# CHLRE_12g530000v5 ((1 of 1) PTHR24055//PTHR24055:SF52 - MITOGEN-ACTIVATED PROTEIN KINASE // SERINE/THREONINE-PROTEIN KINASE ICK), Chlamydomonas reinhardtii

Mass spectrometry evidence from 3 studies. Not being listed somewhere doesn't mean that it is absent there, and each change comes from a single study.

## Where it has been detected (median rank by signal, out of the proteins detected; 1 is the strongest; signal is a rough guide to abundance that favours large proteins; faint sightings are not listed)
cultured cells	no. 7100 of 11000 (1 study)

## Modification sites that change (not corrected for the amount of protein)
T394 phosphorylation (CHLRE_12g530000v5): high light for 24 h vs normal light [Chlamydomonas reinhardtii cells grown photoautotrophically in TP medium (strains CC-124, CC-125 and CC-4375 IFT46::YFP)]: 3.2x higher (n=12)
T394 phosphorylation (CHLRE_12g530000v5): PetD ΔN vs wild type [Chlamydomonas reinhardtii cells]: quantified only in PetD ΔN (n=4)